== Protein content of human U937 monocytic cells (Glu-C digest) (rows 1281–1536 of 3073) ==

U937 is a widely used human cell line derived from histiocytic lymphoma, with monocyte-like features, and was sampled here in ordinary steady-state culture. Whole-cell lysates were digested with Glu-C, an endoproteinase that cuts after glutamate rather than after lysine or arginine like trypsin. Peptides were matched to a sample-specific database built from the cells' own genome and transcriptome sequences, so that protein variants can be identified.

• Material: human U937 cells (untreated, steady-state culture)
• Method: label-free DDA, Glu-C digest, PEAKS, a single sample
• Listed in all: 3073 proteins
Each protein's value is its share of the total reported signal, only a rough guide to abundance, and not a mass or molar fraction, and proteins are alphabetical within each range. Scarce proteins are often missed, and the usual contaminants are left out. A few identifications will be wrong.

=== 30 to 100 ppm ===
gene name	accession	name
AAAS	Q9NRG9	Aladin
ACAP1	Q15027	Arf-GAP with coiled-coil, ANK repeat and PH domain-containing protein 1
ACO1	P21399	Cytoplasmic aconitate hydratase
ACSF2	Q96CM8	Medium-chain acyl-CoA ligase ACSF2, mitochondrial
ACTBL2	Q562R1	Beta-actin-like protein 2
ADISSP	Q9GZN8	Adipose-secreted signaling protein
ADSL	P30566	Adenylosuccinate lyase
AKAP1	Q92667	A-kinase anchor protein 1, mitochondrial
AKAP13	Q12802	A-kinase anchor protein 13
ANAPC5	Q9UJX4	Anaphase-promoting complex subunit 5
ANGEL2	Q5VTE6	Protein angel homolog 2
APLP2	Q06481	Amyloid beta precursor like protein 2
APPL1	Q9UKG1	DCC-interacting protein 13-alpha
ARF6	P62330	ADP-ribosylation factor 6
ARHGAP30	Q7Z6I6	Rho GTPase-activating protein 30
ARHGAP31	Q2M1Z3	Rho GTPase-activating protein 31
ARHGEF7	Q14155	Rho guanine nucleotide exchange factor 7
ARID1A	O14497	AT-rich interactive domain-containing protein 1A
ARIH1	Q9Y4X5	E3 ubiquitin-protein ligase ARIH1
ARMC6	Q6NXE6	Armadillo repeat-containing protein 6
ARPC5	O15511	Actin-related protein 2/3 complex subunit 5
ARPC5L	Q9BPX5	Actin-related protein 2/3 complex subunit 5-like protein
ASDURF	L0R819	ASNSD1 upstream open reading frame protein
ASH2L	Q9UBL3	Set1/Ash2 histone methyltransferase complex subunit ASH2
ASMTL	O95671	Probable bifunctional dTTP/UTP pyrophosphatase/methyltransferase protein
AVEN	Q9NQS1	Cell death regulator Aven
BABAM1	Q9NWV8	BRISC and BRCA1-A complex member 1
BCKDHA	P12694	2-oxoisovalerate dehydrogenase subunit alpha, mitochondrial
BRD4	O60885	Bromodomain-containing protein 4
BROX	Q5VW32	BRO1 domain-containing protein BROX
CBX5	P45973	Chromobox protein homolog 5
CCDC88A	Q3V6T2	Girdin
CD2AP	Q9Y5K6	CD2-associated protein
CD2BP2	O95400	CD2 antigen cytoplasmic tail-binding protein 2
CDC42BPB	Q9Y5S2	Serine/threonine-protein kinase MRCK beta
CDK5RAP3	Q96JB5	CDK5 regulatory subunit-associated protein 3
CDK6	Q00534	Cyclin-dependent kinase 6
CEBPA	P49715	CCAAT/enhancer-binding protein alpha
CENPX	A8MT69	Centromere protein X
CFDP1	Q9UEE9	Craniofacial development protein 1
CHAMP1	Q96JM3	Chromosome alignment-maintaining phosphoprotein 1
CIAO1	O76071	Probable cytosolic iron-sulfur protein assembly protein CIAO1
CISD1	Q9NZ45	CDGSH iron-sulfur domain-containing protein 1
CLINT1	Q14677	Clathrin interactor 1
CNOT3	O75175	CCR4-NOT transcription complex subunit 3
COPG2	Q9UBF2	Coatomer subunit gamma-2
COX11	Q9Y6N1	Cytochrome c oxidase assembly protein COX11, mitochondrial
COX5B	P10606	Cytochrome c oxidase subunit 5B, mitochondrial
CPSF2	Q9P2I0	Cleavage and polyadenylation specificity factor subunit 2
CPSF3	Q9UKF6	Cleavage and polyadenylation specificity factor subunit 3
CRKL	P46109	Crk-like protein
CTCF	P49711	Transcriptional repressor CTCF
CTSH	P09668	Pro-cathepsin H
DCAF13	Q9NV06	DDB1- and CUL4-associated factor 13
DDX1	Q92499	ATP-dependent RNA helicase DDX1
DDX27	Q96GQ7	Probable ATP-dependent RNA helicase DDX27
DDX39A	O00148	ATP-dependent RNA helicase DDX39A
DHX37	Q8IY37	Probable ATP-dependent RNA helicase DHX37
DLST	P36957	Dihydrolipoyllysine-residue succinyltransferase component of 2-oxoglutarate dehydrogenase complex, mitochondrial
DMAP1	Q9NPF5	DNA methyltransferase 1-associated protein 1
DNAJC13	O75165	DnaJ homolog subfamily C member 13
DNAJC17	Q9NVM6	DnaJ homolog subfamily C member 17
DNASE2	O00115	Deoxyribonuclease-2-alpha
DNTTIP1	Q9H147	Deoxynucleotidyltransferase terminal-interacting protein 1
DOCK11	Q5JSL3	Dedicator of cytokinesis protein 11
DOCK2	Q92608	Dedicator of cytokinesis protein 2
DR1	Q01658	Protein Dr1
EBNA1BP2	Q99848	Probable rRNA-processing protein EBP2
EIF2B2	P49770	Translation initiation factor eIF2B subunit beta
EIF3E	P60228	Eukaryotic translation initiation factor 3 subunit E
EIF4B	P23588	Eukaryotic translation initiation factor 4B
EIF4G2	P78344	Eukaryotic translation initiation factor 4 gamma 2
EIPR1	Q53HC9	EARP and GARP complex-interacting protein 1
ELAC2	Q9BQ52	Zinc phosphodiesterase ELAC protein 2
EMC2	Q15006	ER membrane protein complex subunit 2
EPN1	Q9Y6I3	Epsin-1
EWSR1	Q01844	RNA-binding protein EWS
FAM107B	Q9H098	Protein FAM107B
FAM136A	Q96C01	Protein FAM136A
FAM3C	Q92520	Protein FAM3C
FAM98A	Q8NCA5	Protein FAM98A
FANCD2	Q9BXW9	Fanconi anemia group D2 protein
FARSB	Q9NSD9	Phenylalanine--tRNA ligase beta subunit
FCHSD2	O94868	F-BAR and double SH3 domains protein 2
FECH	P22830	Ferrochelatase, mitochondrial
FKBP2	P26885	Peptidyl-prolyl cis-trans isomerase FKBP2
FKBP3	Q00688	Peptidyl-prolyl cis-trans isomerase FKBP3
FOXK1	P85037	Forkhead box protein K1
FYCO1	Q9BQS8	FYVE and coiled-coil domain-containing protein 1
GFM1	Q96RP9	Elongation factor G, mitochondrial
GMFG	O60234	Glia maturation factor gamma
GOLM1	Q8NBJ4	Golgi membrane protein 1
GPX1	P07203	Glutathione peroxidase 1
GRB2	P62993	Growth factor receptor-bound protein 2
GTF2E2	P29084	Transcription initiation factor IIE subunit beta
GTF2F1	P35269	General transcription factor IIF subunit 1
HAX1	O00165	HCLS1-associated protein X-1
HCLS1	P14317	Hematopoietic lineage cell-specific protein
HDAC6	Q9UBN7	Protein deacetylase HDAC6
HIF1AN	Q9NWT6	Hypoxia-inducible factor 1-alpha inhibitor
HLTF	Q14527	Helicase-like transcription factor
IFI30	P13284	Gamma-interferon-inducible lysosomal thiol reductase
IMP4	Q96G21	U3 small nucleolar ribonucleoprotein protein IMP4
INTS14	Q96SY0	Integrator complex subunit 14
IPO7	O95373	Importin-7
IPO9	Q96P70	Importin-9
IRF2BP1	Q8IU81	Interferon regulatory factor 2-binding protein 1
ITGAM	P11215	Integrin alpha-M
JPT2	Q9H910	Jupiter microtubule associated homolog 2
KAT8	Q9H7Z6	Histone acetyltransferase KAT8
KNOP1	Q1ED39	Lysine-rich nucleolar protein 1
KNSTRN	Q9Y448	Small kinetochore-associated protein
KYAT3	Q6YP21	Kynurenine--oxoglutarate transaminase 3
LAT2	Q9GZY6	Linker for activation of T-cells family member 2
LIMS1	P48059	LIM and senescent cell antigen-like-containing domain protein 1
LLPH	Q9BRT6	Protein LLP homolog
LPCAT2	Q7L5N7	Lysophosphatidylcholine acyltransferase 2
LSM8	O95777	U6 snRNA-associated Sm-like protein LSm8
MAGED2	Q9UNF1	Melanoma-associated antigen D2
MAP1S	Q66K74	Microtubule-associated protein 1S
MAP2K2	P36507	Dual specificity mitogen-activated protein kinase kinase 2
MCEMP1	Q8IX19	Mast cell-expressed membrane protein 1
MDN1	Q9NU22	Midasin
MESD	Q14696	LRP chaperone MESD
METAP1	P53582	Methionine aminopeptidase 1
MLKL	Q8NB16	Mixed lineage kinase domain-like protein
MPHOSPH8	Q99549	M-phase phosphoprotein 8
MRI1	Q9BV20	Methylthioribose-1-phosphate isomerase
MRPL11	Q9Y3B7	Large ribosomal subunit protein uL11m
MTOR	P42345	Serine/threonine-protein kinase mTOR
MYCBP	Q99417	c-Myc-binding protein
NCOA5	Q9HCD5	Nuclear receptor coactivator 5
NDUFA2	O43678	NADH dehydrogenase [ubiquinone] 1 alpha subcomplex subunit 2
NDUFA8	P51970	NADH dehydrogenase [ubiquinone] 1 alpha subcomplex subunit 8
NDUFAB1	O14561	Acyl carrier protein, mitochondrial
NDUFAF3	Q9BU61	NADH dehydrogenase [ubiquinone] 1 alpha subcomplex assembly factor 3
NDUFB11	Q9NX14	NADH dehydrogenase [ubiquinone] 1 beta subcomplex subunit 11, mitochondrial
NDUFB6	O95139	NADH dehydrogenase [ubiquinone] 1 beta subcomplex subunit 6
NDUFB9	Q9Y6M9	NADH dehydrogenase [ubiquinone] 1 beta subcomplex subunit 9
NDUFS3	O75489	NADH dehydrogenase [ubiquinone] iron-sulfur protein 3, mitochondrial
NDUFV2	P19404	NADH dehydrogenase [ubiquinone] flavoprotein 2, mitochondrial
NIPSNAP3A	Q9UFN0	Protein NipSnap homolog 3A
NOL6	Q9H6R4	Nucleolar protein 6
NOL9	Q5SY16	Polynucleotide 5'-hydroxyl-kinase NOL9
NOP14	P78316	Nucleolar protein 14
NPM3	O75607	Nucleoplasmin-3
NSD2	O96028	Histone-lysine N-methyltransferase NSD2
NUDCD1	Q96RS6	NudC domain-containing protein 1
NUFIP2	Q7Z417	FMR1-interacting protein NUFIP2
NUP133	Q8WUM0	Nuclear pore complex protein Nup133
NUP43	Q8NFH3	Nucleoporin Nup43
NUTF2	P61970	Nuclear transport factor 2
OGFOD1	Q8N543	Prolyl 3-hydroxylase OGFOD1
OXA1L	Q15070	Mitochondrial inner membrane protein OXA1L
PAFAH1B1	P43034	Platelet-activating factor acetylhydrolase IB subunit beta
PAK1IP1	Q9NWT1	p21-activated protein kinase-interacting protein 1
PCF11	O94913	Pre-mRNA cleavage complex 2 protein Pcf11
PDK1	Q15118	[Pyruvate dehydrogenase (acetyl-transferring)] kinase isozyme 1, mitochondrial
PELP1	Q8IZL8	Proline-, glutamic acid- and leucine-rich protein 1
PFDN1	O60925	Prefoldin subunit 1
PGP	A6NDG6	Glycerol-3-phosphate phosphatase
PGRMC1	O00264	Membrane-associated progesterone receptor component 1
PIK3CD	O00329	Phosphatidylinositol 4,5-bisphosphate 3-kinase catalytic subunit delta isoform
PLCB2	Q00722	1-phosphatidylinositol 4,5-bisphosphate phosphodiesterase beta-2
PLRG1	O43660	Pleiotropic regulator 1
POFUT1	Q9H488	GDP-fucose protein O-fucosyltransferase 1
POLR1A	O95602	DNA-directed RNA polymerase I subunit RPA1
PPOX	P50336	Protoporphyrinogen oxidase
PPP1CB	P62140	Serine/threonine-protein phosphatase PP1-beta catalytic subunit
PPP1R8	Q12972	Nuclear inhibitor of protein phosphatase 1
PPP2R2A	P63151	Serine/threonine-protein phosphatase 2A 55 kDa regulatory subunit B alpha isoform
PPP2R5D	Q14738	Serine/threonine-protein phosphatase 2A 56 kDa regulatory subunit delta isoform
PPP4C	P60510	Serine/threonine-protein phosphatase 4 catalytic subunit
PPP6C	O00743	Serine/threonine-protein phosphatase 6 catalytic subunit
PPWD1	Q96BP3	Peptidylprolyl isomerase domain and WD repeat-containing protein 1
PQBP1	O60828	Polyglutamine-binding protein 1
PRMT1	Q99873	Protein arginine N-methyltransferase 1
PRPF6	O94906	Pre-mRNA-processing factor 6
PSMB3	P49720	Proteasome subunit beta type-3
PSMD13	Q9UNM6	26S proteasome non-ATPase regulatory subunit 13
PSMF1	Q92530	Proteasome inhibitor PI31 subunit
PSMG1	O95456	Proteasome assembly chaperone 1
PTRHD1	Q6GMV3	Putative peptidyl-tRNA hydrolase PTRHD1
PYCR2	Q96C36	Pyrroline-5-carboxylate reductase 2
PYGB	P11216	Glycogen phosphorylase, brain form
RAB3GAP1	Q15042	Rab3 GTPase-activating protein catalytic subunit
RAB3GAP2	Q9H2M9	Rab3 GTPase-activating protein non-catalytic subunit
RBBP6	Q7Z6E9	E3 ubiquitin-protein ligase RBBP6
RBM17	Q96I25	Splicing factor 45
RBM27	Q9P2N5	RNA-binding protein 27
RBM28	Q9NW13	RNA-binding protein 28
REEP5	Q00765	Receptor expression-enhancing protein 5
RNF5	Q99942	E3 ubiquitin-protein ligase RNF5
RPP38	P78345	Ribonuclease P protein subunit p38
RRP7A	Q9Y3A4	Ribosomal RNA-processing protein 7 homolog A
RRP9	O43818	U3 small nucleolar RNA-interacting protein 2
RUVBL1	Q9Y265	RuvB-like 1
SAAL1	Q96ER3	Protein SAAL1
SBNO1	A3KN83	Protein strawberry notch homolog 1
SCAF4	O95104	SR-related and CTD-associated factor 4
SCAMP2	O15127	Secretory carrier-associated membrane protein 2
SCARB1	Q8WTV0	Scavenger receptor class B member 1
SEC24C	P53992	Protein transport protein Sec24C
SEL1L	Q9UBV2	Protein sel-1 homolog 1
SELENOO	Q9BVL4	Protein adenylyltransferase SelO, mitochondrial
SEPHS1	P49903	Selenide, water dikinase 1
SETD3	Q86TU7	Actin-histidine N-methyltransferase
SFXN1	Q9H9B4	Sideroflexin-1
SH3GL1	Q99961	Endophilin-A2
SH3GLB2	Q9NR46	Endophilin-B2
SIN3A	Q96ST3	Paired amphipathic helix protein Sin3a
SKAP2	O75563	Src kinase-associated phosphoprotein 2
SLC2A1	P11166	Solute carrier family 2, facilitated glucose transporter member 1
SLC38A10	Q9HBR0	Solute carrier family 38 member 10
SMARCB1	Q12824	SWI/SNF-related matrix-associated actin-dependent regulator of chromatin subfamily B member 1
SNRNP40	Q96DI7	U5 small nuclear ribonucleoprotein 40 kDa protein
SNX3	O60493	Sorting nexin-3
SP3	Q02447	Transcription factor Sp3
SPG21	Q9NZD8	Maspardin
SRSF9	Q13242	Serine/arginine-rich splicing factor 9
STAU1	O95793	Double-stranded RNA-binding protein Staufen homolog 1
STK24	Q9Y6E0	Serine/threonine-protein kinase 24
STUB1	Q9UNE7	E3 ubiquitin-protein ligase CHIP
STX7	O15400	Syntaxin-7
SYMPK	Q92797	Symplekin
SYNJ2	O15056	Synaptojanin-2
TAF12	Q16514	Transcription initiation factor TFIID subunit 12
TARBP2	Q15633	RISC-loading complex subunit TARBP2
TEX264	Q9Y6I9	Testis-expressed protein 264
THOC3	Q96J01	THO complex subunit 3
TMEM43	Q9BTV4	Transmembrane protein 43
TMF1	P82094	TATA element modulatory factor
TRIM27	P14373	Zinc finger protein RFP
TRMT112	Q9UI30	Multifunctional methyltransferase subunit TRM112-like protein
TRMT6	Q9UJA5	tRNA (adenine(58)-N(1))-methyltransferase non-catalytic subunit TRM6
TST	Q16762	Thiosulfate sulfurtransferase
UBQLN4	Q9NRR5	Ubiquilin-4
UQCRB	P14927	Cytochrome b-c1 complex subunit 7
UROD	P06132	Uroporphyrinogen decarboxylase
USP9X	Q93008	Ubiquitin carboxyl-terminal hydrolase 9X
VAMP7	P51809	Vesicle-associated membrane protein 7
VAPB	O95292	Vesicle-associated membrane protein-associated protein B/C
VARS2	Q5ST30	Valine--tRNA ligase, mitochondrial
VPS4A	Q9UN37	Vacuolar protein sorting-associated protein 4A
VPS4B	O75351	Vacuolar protein sorting-associated protein 4B
YWHAH	Q04917	14-3-3 protein eta
ZFP91	Q96JP5	E3 ubiquitin-protein ligase ZFP91
ZMPSTE24	O75844	CAAX prenyl protease 1 homolog
ZNF318	Q5VUA4	Zinc finger protein 318
ZNF326	Q5BKZ1	DBIRD complex subunit ZNF326
ZNF407	Q9C0G0	Zinc finger protein 407
ZNF451	Q9Y4E5	E3 SUMO-protein ligase ZNF451
ZNF598	Q86UK7	E3 ubiquitin-protein ligase ZNF598
ZNRD2	O60232	Protein ZNRD2
ZPR1	O75312	Zinc finger protein ZPR1
ZW10	O43264	Centromere/kinetochore protein zw10 homolog